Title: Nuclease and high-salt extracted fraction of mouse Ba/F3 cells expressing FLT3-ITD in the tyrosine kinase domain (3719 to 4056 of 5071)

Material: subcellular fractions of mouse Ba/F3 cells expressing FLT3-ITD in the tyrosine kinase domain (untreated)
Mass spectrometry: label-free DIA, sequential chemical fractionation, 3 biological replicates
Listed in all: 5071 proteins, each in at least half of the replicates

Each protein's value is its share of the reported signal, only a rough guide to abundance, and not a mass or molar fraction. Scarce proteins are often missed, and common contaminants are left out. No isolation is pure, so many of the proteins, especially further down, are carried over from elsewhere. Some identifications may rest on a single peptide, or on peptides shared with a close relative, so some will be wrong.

rank	gene	name	share (ppm)	detected_in	annotated_in
3719	Gfer	FAD-linked sulfhydryl oxidase ALR	12	3/3	mitochondrion
3720	Csf2rb	Cytokine receptor common subunit beta	12	3/3	membrane
3721	Ube3c	Ubiquitin-protein ligase E3C	12	2/3	
3722	Txndc11	Thioredoxin domain-containing protein 11	12	3/3	endoplasmic reticulum
3723	Hirip3	HIRA-interacting protein 3	12	3/3	nucleus
3724	Arhgap30	Rho GTPase-activating protein 30	12	2/3	cytoplasmic vesicle
3725	Ccnq	Cyclin-Q	12	2/3	
3726	Sae1	SUMO-activating enzyme subunit 1	12	2/3	nucleus
3727	Parp14	Protein mono-ADP-ribosyltransferase PARP14	12	3/3	nucleus and cytoplasm
3728	Atic	Bifunctional purine biosynthesis protein ATIC	12	3/3	cytoplasm and cytosol
3729	Cnot11	CCR4-NOT transcription complex subunit 11	12	2/3	cytoplasm and nucleus
3730	Cks2	Cyclin-dependent kinases regulatory subunit 2	12	2/3	
3731	Rrm1	Ribonucleoside-diphosphate reductase large subunit	12	2/3	cytoplasm
3732	Ifitm2	Interferon-induced transmembrane protein 2	12	3/3	cell membrane and lysosome
3733	Snx2	Sorting nexin-2	12	3/3	early endosome membrane and cell projection
3734	Tbc1d10b	TBC1 domain family member 10B	12	2/3	cytoplasm
3735	Rmnd1	Required for meiotic nuclear division protein 1 homolog	12	3/3	mitochondrion
3736	Timm8a1	Mitochondrial import inner membrane translocase subunit Tim8 A	12	2/3	mitochondrion
3737	Zkscan1	Zinc finger protein with KRAB and SCAN domains 1	12	3/3	nucleus
3738	Arf6	ADP-ribosylation factor 6	12	3/3	cytoplasm and cytosol
3739	Mvb12a	Multivesicular body subunit 12A	12	2/3	cytoplasm and cytoskeleton
3740	Lsm11	U7 snRNA-associated Sm-like protein LSm11	12	3/3	nucleus
3741	Stk39	STE20/SPS1-related proline-alanine-rich protein kinase	12	3/3	cytoplasm and nucleus
3742	Dnpep	Aspartyl aminopeptidase	12	3/3	cytoplasm
3743	Lars		12	3/3	
3744	Reep5	Receptor expression-enhancing protein 5	12	2/3	endoplasmic reticulum and sarcoplasmic reticulum membrane
3745	Slx4ip	Protein SLX4IP	12	3/3	
3746	Rint1	RAD50-interacting protein 1	12	3/3	cytoplasm and endoplasmic reticulum
3747	Mbtps2	Membrane-bound transcription factor site-2 protease	12	3/3	membrane and cytoplasm
3748	Naxe	NAD(P)H-hydrate epimerase	12	3/3	mitochondrion and secreted
3749	Vps13d		12	3/3	
3750	Chmp1b1	Charged multivesicular body protein 1B1	12	3/3	cytoplasm and cytosol
3751	Stxbp5	Syntaxin-binding protein 5	12	2/3	cytoplasm and cell membrane
3752	Agfg1	Arf-GAP domain and FG repeat-containing protein 1	12	3/3	nucleus and cytoplasmic vesicle
3753	Sema3a	Semaphorin-3A	12	3/3	secreted
3754	Elmod2	ELMO domain-containing protein 2	12	2/3	
3755	Rcn2	Reticulocalbin-2	12	2/3	endoplasmic reticulum
3756	Ahsa1	Activator of 90 kDa heat shock protein ATPase homolog 1	12	2/3	cytoplasm and cytosol
3757	Tfpt	TCF3 fusion partner homolog	12	2/3	nucleus
3758	Lrrc40	Leucine-rich repeat-containing protein 40	12	3/3	
3759	Ddb2	DNA damage-binding protein 2	12	3/3	nucleus and chromosome
3760	Vps11	Vacuolar protein sorting-associated protein 11 homolog	12	3/3	late endosome membrane and lysosome
3761	Zbed6	Zinc finger BED domain-containing protein 6	12	2/3	nucleus and nucleolus
3762	Gemin4		12	3/3	
3763	Ap3s1	AP-3 complex subunit sigma-1	12	3/3	Golgi and cytoplasmic vesicle membrane
3764	Ptrh1	Probable peptidyl-tRNA hydrolase	12	3/3	
3765	Pitpnm1	Membrane-associated phosphatidylinositol transfer protein 1	12	3/3	cytoplasm and Golgi
3766	Esco1	N-acetyltransferase ESCO1	12	3/3	nucleus and chromosome
3767	E2f4	Transcription factor E2F4	12	2/3	nucleus
3768	Mms22l	Protein MMS22-like	12	3/3	nucleus and chromosome
3769	Hbs1l	HBS1-like protein	12	2/3	cytoplasm
3770	Pigh	Phosphatidylinositol N-acetylglucosaminyltransferase subunit H	12	3/3	cytoplasm
3771	Atp6v0a2	V-type proton ATPase 116 kDa subunit a 2	12	3/3	cell membrane and endosome membrane
3772	Tmem164	Transmembrane protein 164	12	3/3	membrane
3773	Sema4d	Semaphorin-4D	12	3/3	cell membrane
3774	Ccdc93	Coiled-coil domain-containing protein 93	12	3/3	early endosome
3775	Ncoa6	Nuclear receptor coactivator 6	12	3/3	nucleus
3776	Fam91a1	Protein FAM91A1	12	3/3	Golgi and cytoplasmic vesicle
3777	Bcl2l11	Bcl-2-like protein 11	12	3/3	membrane and mitochondrion
3778	Wdr11	WD repeat-containing protein 11	12	3/3	cytoplasm and cytoskeleton
3779	Pet2		12	3/3	
3780	Dhrs3	Short-chain dehydrogenase/reductase 3	12	2/3	membrane
3781	Pigq	Phosphatidylinositol N-acetylglucosaminyltransferase subunit Q	12	3/3	membrane
3782	Slc9a3r1		12	2/3	
3783	Jmjd6	Bifunctional arginine demethylase and lysyl-hydroxylase JMJD6	12	3/3	nucleus and nucleoplasm
3784	Clns1a	Methylosome subunit pICln	12	2/3	cytoplasm and cytosol
3785	Nfatc3	Nuclear factor of activated T-cells, cytoplasmic 3	12	3/3	cytoplasm and nucleus
3786	Tnrc18	Trinucleotide repeat-containing gene 18 protein	12	3/3	
3787	Abhd11	sn-1-specific diacylglycerol lipase ABHD11	12	3/3	mitochondrion
3788	Extl3	Exostosin-like 3	12	3/3	endoplasmic reticulum and Golgi
3789	Nudc	Nuclear migration protein nudC	12	2/3	cytoplasm and cytoskeleton
3790	Pak2	Serine/threonine-protein kinase PAK 2	12	2/3	cytoplasm and nucleus
3791	Ythdc2	3'-5' RNA helicase YTHDC2	12	3/3	cytoplasm and perinuclear region
3792	Prepl	Prolyl endopeptidase-like	12	3/3	cytoplasm and cytosol
3793	Adam9	Disintegrin and metalloproteinase domain-containing protein 9	12	3/3	cell membrane
3794	Lancl2	LanC-like protein 2	12	3/3	nucleus and cytoplasm
3795	Rbbp8	DNA endonuclease RBBP8	12	3/3	nucleus and chromosome
3796	Paip1	Polyadenylate-binding protein-interacting protein 1	12	2/3	cytoplasm
3797	Gspt1	Eukaryotic peptide chain release factor GTP-binding subunit ERF3A	12	2/3	
3798	Tspan14	Tetraspanin-14	12	3/3	cell membrane
3799	Pabpc6		12	3/3	
3800	Pms2	Mismatch repair endonuclease PMS2	12	2/3	nucleus
3801	Snx27	Sorting nexin-27	12	3/3	early endosome membrane and cytoplasm
3802	Gid8	Glucose-induced degradation protein 8 homolog	12	3/3	cytoplasm and nucleus
3803	Mtif3	Translation initiation factor IF-3, mitochondrial	12	3/3	mitochondrion
3804	Ubfd1	Ubiquitin domain-containing protein UBFD1	12	2/3	
3805	Slfn8	Schlafen family member 8	12	3/3	cytoplasm
3806	Rasal3	RAS protein activator like-3	12	3/3	cytoplasm and cell cortex
3807	Coa7	Cytochrome c oxidase assembly factor 7	12	3/3	mitochondrion
3808	Gkn1	Gastrokine-1	12	2/3	secreted and cytoplasmic granule
3809	Tmem135	Transmembrane protein 135	12	3/3	mitochondrion and peroxisome
3810	Coq9	Ubiquinone biosynthesis protein COQ9, mitochondrial	12	3/3	mitochondrion
3811	Zc3h7a		12	2/3	
3812	Med20	Mediator of RNA polymerase II transcription subunit 20	12	2/3	nucleus
3813	Trim11	E3 ubiquitin-protein ligase TRIM11	12	2/3	cytoplasm and nucleus
3814	Ctsc	Dipeptidyl peptidase 1	12	2/3	lysosome
3815	Tmppe		11	3/3	
3816	Pias2	E3 SUMO-protein ligase PIAS2	11	3/3	nucleus and pml body
3817	Snrnp48	U11/U12 small nuclear ribonucleoprotein 48 kDa protein	11	3/3	nucleus
3818	Tmem41b	Transmembrane protein 41B	11	2/3	endoplasmic reticulum and endomembrane system
3819	Itfg1	T-cell immunomodulatory protein	11	3/3	secreted and membrane
3820	Tm7sf3	Transmembrane 7 superfamily member 3	11	3/3	cell membrane
3821	Utp14b	U3 small nucleolar RNA-associated protein 14 homolog B	11	3/3	nucleus and nucleolus
3822	Sla2	Src-like-adapter 2	11	3/3	cytoplasm and cell membrane
3823	Plekha2	Pleckstrin homology domain-containing family A member 2	11	2/3	cytoplasm and cell membrane
3824	Rasa1		11	3/3	
3825	Nmnat1	Nicotinamide/nicotinic acid mononucleotide adenylyltransferase 1	11	3/3	nucleus and cytoplasm
3826	Rbm4b	RNA-binding protein 4B	11	3/3	nucleus and nucleolus
3827	Gpat4	Glycerol-3-phosphate acyltransferase 4	11	3/3	endoplasmic reticulum
3828	Pik3cb	Phosphatidylinositol 4,5-bisphosphate 3-kinase catalytic subunit beta isoform	11	2/3	cytoplasm and nucleus
3829	Erlec1	Endoplasmic reticulum lectin 1	11	3/3	endoplasmic reticulum
3830	Cdc45	Cell division control protein 45 homolog	11	3/3	nucleus
3831	Pwwp2a	PWWP domain-containing protein 2A	11	3/3	nucleus
3832	Top3a	DNA topoisomerase 3-alpha	11	3/3	mitochondrion
3833	Tmem131l	Transmembrane protein 131-like	11	3/3	cell membrane and endoplasmic reticulum
3834	Cops6	COP9 signalosome complex subunit 6	11	3/3	cytoplasm and nucleus
3835	Mospd1	Motile sperm domain-containing protein 1	11	2/3	endoplasmic reticulum and Golgi
3836	Hip1r	Huntingtin-interacting protein 1-related protein	11	3/3	cytoplasm and perinuclear region
3837	Entpd6	Ectonucleoside triphosphate diphosphohydrolase 6	11	3/3	Golgi and secreted
3838	Polg	DNA polymerase subunit gamma-1	11	3/3	mitochondrion
3839	Isoc1	Isochorismatase domain-containing protein 1	11	2/3	
3840	Mycbp2	E3 ubiquitin-protein ligase MYCBP2	11	3/3	nucleus and cell projection
3841	Tut4	Terminal uridylyltransferase 4	11	2/3	nucleus and cytoplasm
3842	Dennd2d	DENN domain-containing protein 2D	11	3/3	cytoplasm
3843	Spata5		11	2/3	
3844	Mios	GATOR2 complex protein MIOS	11	3/3	lysosome
3845	C2cd5	C2 domain-containing protein 5	11	3/3	cytoplasmic vesicle membrane and cytoplasm
3846	Zranb3	DNA annealing helicase and endonuclease ZRANB3	11	3/3	nucleus and chromosome
3847	Ctps2	CTP synthase 2	11	3/3	
3848	Smim4		11	2/3	
3849	Kti12	Protein KTI12 homolog	11	2/3	
3850	Nap1l4	Nucleosome assembly protein 1-like 4	11	2/3	nucleus and cytoplasm
3851	Med29	Mediator of RNA polymerase II transcription subunit 29	11	3/3	nucleus
3852	Fbxl19	F-box/LRR-repeat protein 19	11	3/3	
3853	Drosha	Ribonuclease 3	11	3/3	nucleus and nucleolus
3854	Tmem238	Transmembrane protein 238	11	2/3	membrane
3855	Lrch1	Leucine-rich repeat and calponin homology domain-containing protein 1	11	3/3	cytoplasm
3856	Cblb	E3 ubiquitin-protein ligase CBL-B	11	2/3	cytoplasm
3857	Atp6v1b2	V-type proton ATPase subunit B, brain isoform	11	3/3	apical cell membrane and melanosome
3858	Stxbp1	Syntaxin-binding protein 1	11	3/3	cytoplasm and cytosol
3859	Zwint	Outer kinetochore KNL1 complex subunit ZWINT	11	3/3	nucleus and chromosome
3860	Myo9b	Unconventional myosin-IXb	11	3/3	cytoplasm and cell cortex
3861	Ankhd1		11	3/3	
3862	Sprtn	DNA-dependent metalloprotease SPRTN	11	3/3	nucleus and chromosome
3863	Col6a3		11	2/3	
3864	Diablo	Diablo IAP-binding mitochondrial protein	11	2/3	mitochondrion and cytoplasm
3865	Foxj3	Forkhead box protein J3	11	3/3	nucleus
3866	Exoc3	Exocyst complex component 3	11	3/3	cytoplasm and perinuclear region
3867	Srgn	Serglycin	11	3/3	cytoplasmic granule and cytolytic granule
3868	Ksr1	Kinase suppressor of Ras 1	11	3/3	cytoplasm and membrane
3869	Glipr2	Golgi-associated plant pathogenesis-related protein 1	11	2/3	Golgi
3870	Ubxn8	UBX domain-containing protein 8	11	2/3	endoplasmic reticulum
3871	Znf787	Zinc finger protein 787	11	3/3	nucleus
3872	Atp9b	Probable phospholipid-transporting ATPase IIB	11	3/3	Golgi
3873	Setx	Probable helicase senataxin	11	3/3	nucleus and nucleoplasm
3874	Pnpla7	Patatin-like phospholipase domain-containing protein 7	11	3/3	endoplasmic reticulum and lipid droplet
3875	Gnl1	Guanine nucleotide-binding protein-like 1	11	2/3	
3876	Gatc	Glutamyl-tRNA(Gln) amidotransferase subunit C, mitochondrial	11	2/3	mitochondrion
3877	Glmp	Glycosylated lysosomal membrane protein	11	3/3	lysosome
3878	Casp8ap2	CASP8-associated protein 2	11	3/3	cytoplasm and nucleus
3879	Sh3bp1	SH3 domain-binding protein 1	11	2/3	cell projection and cell junction
3880	Twnk	Twinkle mtDNA helicase	11	3/3	mitochondrion
3881	Wdr77	Methylosome protein WDR77	11	2/3	nucleus and cytoplasm
3882	Kctd18		11	3/3	
3883	Trim59	Tripartite motif-containing protein 59	11	3/3	endoplasmic reticulum
3884	Fam98c		11	2/3	
3885	Irak3	Interleukin-1 receptor-associated kinase 3	11	3/3	cytoplasm and nucleus
3886	Stk4	Serine/threonine-protein kinase 4	11	3/3	cytoplasm and nucleus
3887	Atf7ip	Activating transcription factor 7-interacting protein 1	11	3/3	nucleus
3888	Mrpl42	Large ribosomal subunit protein mL42	11	2/3	mitochondrion
3889	Edem3	ER degradation-enhancing alpha-mannosidase-like protein 3	11	3/3	endoplasmic reticulum
3890	Mrps11	Small ribosomal subunit protein uS11m	11	3/3	mitochondrion
3891	Lsm10	U7 snRNA-associated Sm-like protein LSm10	11	3/3	nucleus
3892	Atxn7l1	Ataxin-7-like protein 1	11	2/3	
3893	Pacsin2	Protein kinase C and casein kinase substrate in neurons protein 2	11	2/3	cytoplasm and cytoskeleton
3894	Nat8f4		11	3/3	
3895	Zfp189		11	3/3	
3896	Palm	Paralemmin-1	11	3/3	cell membrane and cell projection
3897	Diaph2	Protein diaphanous homolog 2	11	3/3	
3898	Anxa11	Annexin A11	11	2/3	cytoplasm and melanosome
3899	Slc9a1	Sodium/hydrogen exchanger 1	11	3/3	cell membrane and basolateral cell membrane
3900	Cdk10	Cyclin-dependent kinase 10	11	3/3	cytoplasm and cytoskeleton
3901	Oxsr1	Serine/threonine-protein kinase OSR1	11	3/3	cytoplasm
3902	Prss57	Serine protease 57	11	3/3	cytoplasmic granule lumen and secreted
3903	Tcf25	Ribosome quality control complex subunit TCF25	11	3/3	nucleus and cytoplasm
3904	Surf2	Surfeit locus protein 2	11	3/3	
3905	Rock2	Rho-associated protein kinase 2	11	2/3	cytoplasm and cell membrane
3906	Mbd4	Methyl-CpG-binding domain protein 4	11	3/3	nucleus
3907	Exoc5	Exocyst complex component 5	11	3/3	cytoplasm and midbody
3908	Pi4k2b	Phosphatidylinositol 4-kinase type 2-beta	11	3/3	cytoplasm and cytosol
3909	Arih1	E3 ubiquitin-protein ligase ARIH1	11	3/3	cytoplasm and nucleus
3910	Zfyve27	Protrudin	11	3/3	recycling endosome membrane and endoplasmic reticulum
3911	Wrn	Bifunctional 3'-5' exonuclease/ATP-dependent helicase WRN	11	3/3	nucleus and nucleolus
3912	Ccdc174	Coiled-coil domain-containing protein 174	11	3/3	nucleus
3913	Znf507	Zinc finger protein 507	11	2/3	nucleus
3914	Pdk4	[Pyruvate dehydrogenase (acetyl-transferring)] kinase isozyme 4, mitochondrial	11	3/3	mitochondrion
3915	Srebf2	Sterol regulatory element-binding protein 2	11	3/3	endoplasmic reticulum and Golgi
3916	Tcn2	Transcobalamin-2	11	3/3	secreted
3917	Tmem258	Dolichyl-diphosphooligosaccharide--protein glycosyltransferase subunit TMEM258	11	2/3	membrane and endoplasmic reticulum
3918	Tbc1d20	TBC1 domain family member 20	11	2/3	membrane
3919	Ercc1	DNA excision repair protein ERCC-1	11	3/3	nucleus
3920	Spta1	Spectrin alpha chain, erythrocytic 1	11	3/3	cytoplasm and cytoskeleton
3921	Fam8a1		11	2/3	
3922	Tmem138	Transmembrane protein 138	11	3/3	vacuole and cell projection
3923	Rfx2	DNA-binding protein RFX2	10	3/3	nucleus and cytoplasm
3924	Nek6	Serine/threonine-protein kinase Nek6	10	2/3	cytoplasm and nucleus
3925	Mnd1	Meiotic nuclear division protein 1 homolog	10	2/3	nucleus
3926	Ndel1	Nuclear distribution protein nudE-like 1	10	3/3	cytoplasm and cytoskeleton
3927	Senp6	Sentrin-specific protease 6	10	3/3	nucleus
3928	Fastkd3	FAST kinase domain-containing protein 3, mitochondrial	10	3/3	mitochondrion
3929	Soat2	Sterol O-acyltransferase 2	10	3/3	endoplasmic reticulum
3930	Tpm4	Tropomyosin alpha-4 chain	10	2/3	cytoplasm and cytoskeleton
3931	Ipo4	Importin-4	10	3/3	cytoplasm and nucleus
3932	Slc25a20	Mitochondrial carnitine/acylcarnitine carrier protein	10	3/3	mitochondrion
3933	Oma1	Metalloendopeptidase OMA1, mitochondrial	10	3/3	mitochondrion
3934	Pstpip1	Proline-serine-threonine phosphatase-interacting protein 1	10	3/3	cytoplasm and perinuclear region
3935	Ercc6l	DNA excision repair protein ERCC-6-like	10	3/3	chromosome and centromere
3936	Tonsl	Tonsoku-like protein	10	3/3	nucleus and chromosome
3937	Dtl	Denticleless protein homolog	10	3/3	nucleus and cytoplasm
3938	Gbe1	1,4-alpha-glucan-branching enzyme	10	2/3	
3939	Setd5	Histone-lysine N-methyltransferase SETD5	10	3/3	nucleus and chromosome
3940	Nde1	Nuclear distribution protein nudE homolog 1	10	3/3	cytoplasm and cytoskeleton
3941	Dpm3	Dolichol-phosphate mannosyltransferase subunit 3	10	3/3	endoplasmic reticulum
3942	Iba57	Iron-sulfur cluster assembly factor IBA57, mitochondrial	10	3/3	mitochondrion
3943	Exoc1	Exocyst complex component 1	10	2/3	midbody and midbody ring
3944	Phf21a	PHD finger protein 21A	10	3/3	nucleus
3945	Papolg	Poly(A) polymerase gamma	10	3/3	nucleus
3946	Chpf2		10	3/3	
3947	Gpt2	Alanine aminotransferase 2	10	3/3	
3948	Ctsd	Cathepsin D	10	2/3	lysosome and melanosome
3949	Wdr37	WD repeat-containing protein 37	10	3/3	cytoplasm and nucleus
3950	Jarid2	Protein Jumonji	10	3/3	nucleus
3951	Rnls	Renalase	10	2/3	secreted
3952	Dgkz	Diacylglycerol kinase zeta	10	2/3	nucleus and cytoplasm
3953	Fis1	Mitochondrial fission 1 protein	10	3/3	mitochondrion and peroxisome
3954	Dnajc30	DnaJ homolog subfamily C member 30, mitochondrial	10	3/3	mitochondrion
3955	Vps16	Vacuolar protein sorting-associated protein 16 homolog	10	3/3	late endosome membrane and lysosome
3956	Traip	E3 ubiquitin-protein ligase TRAIP	10	3/3	nucleus and nucleoplasm
3957	Upf2	Regulator of nonsense transcripts 2	10	3/3	cytoplasm and perinuclear region
3958	Ccz1	Vacuolar fusion protein CCZ1 homolog	10	3/3	lysosome
3959	Tfeb	Transcription factor EB	10	2/3	nucleus and cytoplasm
3960	Prep	Prolyl endopeptidase	10	2/3	cytoplasm
3961	Kif18a	Kinesin-like protein KIF18A	10	3/3	cell projection and ruffle
3962	H2afy2		10	3/3	
3963	Ppp4r3b	Serine/threonine-protein phosphatase 4 regulatory subunit 3B	10	2/3	cytoplasm and cytoskeleton
3964	Hmgn1	Non-histone chromosomal protein HMG-14	10	2/3	nucleus and cytoplasm
3965	Cars2	Probable cysteine--tRNA ligase, mitochondrial	10	3/3	mitochondrion
3966	Spop	Speckle-type POZ protein	10	3/3	nucleus
3967	Eps15	Epidermal growth factor receptor substrate 15	10	3/3	cytoplasm and cell membrane
3968	Klhdc4	Kelch domain-containing protein 4	10	3/3	
3969	Polr3h	DNA-directed RNA polymerase III subunit RPC8	10	3/3	nucleus
3970	Cenpn	Centromere protein N	10	3/3	nucleus and chromosome
3971	Hook3	Protein Hook homolog 3	10	3/3	cytoplasm and cytoskeleton
3972	Prpf40b	Pre-mRNA-processing factor 40 homolog B	10	3/3	nucleus
3973	Pomt1	Protein O-mannosyl-transferase 1	10	3/3	endoplasmic reticulum
3974	Cit	Citron Rho-interacting kinase	10	3/3	cytoplasm
3975	Pdcd4	Programmed cell death protein 4	10	3/3	nucleus and cytoplasm
3976	Cyb5r1	NADH-cytochrome b5 reductase 1	10	3/3	membrane
3977	Gemin5	Gem-associated protein 5	10	3/3	nucleus and nucleoplasm
3978	Abhd18	Protein ABHD18	10	3/3	secreted
3979	Egfl7	Epidermal growth factor-like protein 7	10	3/3	secreted and extracellular space
3980	Tent4b	Terminal nucleotidyltransferase 4B	10	3/3	nucleus and nucleolus
3981	Znf143	Zinc finger protein 143	10	3/3	nucleus
3982	Ndufb2	NADH dehydrogenase [ubiquinone] 1 beta subcomplex subunit 2, mitochondrial	10	2/3	mitochondrion
3983	Dcun1d5	DCN1-like protein 5	9.9	2/3	nucleus and cytoplasm
3984	Dhdds	Dehydrodolichyl diphosphate synthase complex subunit Dhdds	9.9	3/3	endoplasmic reticulum
3985	Nuf2	Kinetochore protein Nuf2	9.9	3/3	nucleus and chromosome
3986	Adam15	Disintegrin and metalloproteinase domain-containing protein 15	9.9	3/3	endomembrane system and cell junction
3987	Edem2	ER degradation-enhancing alpha-mannosidase-like protein 2	9.9	2/3	endoplasmic reticulum
3988	Zfp777		9.9	2/3	
3989	Mrm2	rRNA methyltransferase 2, mitochondrial	9.9	3/3	mitochondrion
3990	Itgb3	Integrin beta-3	9.9	3/3	cell membrane and cell projection
3991	Lrrfip2	Leucine-rich repeat flightless-interacting protein 2	9.9	2/3	
3992	Hars		9.9	3/3	
3993	Nabp1	SOSS complex subunit B2	9.9	3/3	nucleus
3994	Cdk17	Cyclin-dependent kinase 17	9.8	3/3	
3995	S100a8	Protein S100-A8	9.8	3/3	secreted and cytoplasm
3996	Ptpra	Receptor-type tyrosine-protein phosphatase alpha	9.8	3/3	cell membrane and cell junction
3997	Mier1	Mesoderm induction early response protein 1	9.8	3/3	nucleus
3998	Cetn3	Centrin-3	9.8	2/3	cytoplasm and cytoskeleton
3999	Lamp1	Lysosome-associated membrane glycoprotein 1	9.8	3/3	lysosome and endosome membrane
4000	Dyrk1a	Dual specificity tyrosine-phosphorylation-regulated kinase 1A	9.8	2/3	nucleus
4001	Serf2	Small EDRK-rich factor 2	9.7	2/3	
4002	Idua	Alpha-L-iduronidase	9.7	3/3	lysosome
4003	Pon2	Serum paraoxonase/arylesterase 2	9.7	3/3	membrane
4004	Pde12	2',5'-phosphodiesterase 12	9.7	3/3	mitochondrion
4005	Pik3r4	Phosphoinositide 3-kinase regulatory subunit 4	9.7	3/3	late endosome and cytoplasmic vesicle
4006	Rbfa	Putative ribosome-binding factor A, mitochondrial	9.7	3/3	mitochondrion
4007	R3hdm4	R3H domain-containing protein 4	9.7	3/3	nucleus
4008	Tor4a	Torsin-4A	9.7	2/3	membrane
4009	Mppe1	Metallophosphoesterase 1	9.7	3/3	endoplasmic reticulum
4010	Mitd1	MIT domain-containing protein 1	9.7	3/3	late endosome membrane and midbody
4011	Trappc8		9.7	3/3	
4012	Cdk8	Cyclin-dependent kinase 8	9.7	3/3	nucleus
4013	Hagh	Hydroxyacylglutathione hydrolase, mitochondrial	9.7	3/3	mitochondrion and cytoplasm
4014	Tubgcp3	Gamma-tubulin complex component 3	9.6	3/3	cytoplasm and cytoskeleton
4015	Ttc37		9.6	3/3	
4016	Acot2	Acyl-coenzyme A thioesterase 2, mitochondrial	9.6	2/3	mitochondrion
4017	Mars2	Methionine--tRNA ligase, mitochondrial	9.6	3/3	mitochondrion
4018	Helz	Probable helicase with zinc finger domain	9.6	3/3	nucleus
4019	Rhbdf2	Inactive rhomboid protein 2	9.6	3/3	endoplasmic reticulum
4020	Mtfr1	Mitochondrial fission regulator 1	9.6	3/3	mitochondrion
4021	Patl1	Protein PAT1 homolog 1	9.6	2/3	cytoplasm and p-body
4022	Gpx1	Glutathione peroxidase 1	9.5	3/3	cytoplasm and mitochondrion
4023	Ttk	Dual specificity protein kinase TTK	9.5	3/3	
4024	Zeb2	Zinc finger E-box-binding homeobox 2	9.5	3/3	nucleus and chromosome
4025	Nsun3	tRNA (cytosine(34)-C(5))-methyltransferase, mitochondrial	9.5	2/3	mitochondrion
4026	Zkscan8		9.5	2/3	
4027	Tmem59	Transmembrane protein 59	9.5	3/3	late endosome membrane and lysosome
4028	Glt8d1	Glycosyltransferase 8 domain-containing protein 1	9.5	3/3	membrane
4029	Polr3d	DNA-directed RNA polymerase III subunit RPC4	9.5	3/3	nucleus
4030	Pdhx	Pyruvate dehydrogenase protein X component, mitochondrial	9.5	3/3	mitochondrion
4031	Rft1	Man(5)GlcNAc(2)-PP-dolichol translocation protein RFT1	9.5	3/3	endoplasmic reticulum
4032	Pan3	PAN2-PAN3 deadenylation complex subunit Pan3	9.5	2/3	cytoplasm and p-body
4033	Dgcr8	Microprocessor complex subunit DGCR8	9.5	3/3	nucleus and nucleolus
4034	Abcd4	Lysosomal cobalamin transporter ABCD4	9.4	3/3	endoplasmic reticulum and lysosome
4035	Dcaf1	DDB1- and CUL4-associated factor 1	9.4	3/3	cytoplasm and nucleus
4036	Psmb9		9.4	3/3	
4037	Vipas39	Spermatogenesis-defective protein 39 homolog	9.4	3/3	cytoplasm and cytoplasmic vesicle
4038	Zdhhc3	Palmitoyltransferase ZDHHC3	9.4	3/3	Golgi
4039	Pomk	Protein O-mannose kinase	9.4	3/3	endoplasmic reticulum
4040	Myo7a	Unconventional myosin-VIIa	9.4	3/3	cytoplasm and cell cortex
4041	Pet117	Protein PET117 homolog, mitochondrial	9.4	3/3	mitochondrion
4042	Ranbp9	Ran-binding protein 9	9.4	3/3	cytoplasm and cell membrane
4043	Ltn1	E3 ubiquitin-protein ligase listerin	9.4	3/3	cytoplasm and cytosol
4044	Itgb7	Integrin beta-7	9.3	2/3	cell membrane
4045	Ddias	DNA damage-induced apoptosis suppressor protein	9.3	2/3	cytoplasm and nucleus
4046	Gria3	Glutamate receptor 3	9.3	2/3	cell membrane and postsynaptic cell membrane
4047	S100a11	Protein S100-A11	9.3	2/3	cytoplasm and nucleus
4048	Scamp3	Secretory carrier-associated membrane protein 3	9.3	3/3	membrane
4049	Pros1	Vitamin K-dependent protein S	9.3	2/3	secreted
4050	Znf146	Zinc finger protein OZF	9.3	3/3	nucleus
4051	Thap1	THAP domain-containing protein 1	9.3	3/3	nucleus and nucleoplasm
4052	Hdac6	Protein deacetylase HDAC6	9.3	2/3	cytoplasm and cytoskeleton
4053	Knl1	Outer kinetochore KNL1 complex subunit KNL1	9.3	3/3	nucleus and chromosome
4054	Zfp871		9.3	3/3	
4055	Mtnd2		9.3	2/3	
4056	Arhgef40	Rho guanine nucleotide exchange factor 40	9.3	3/3	cytoplasm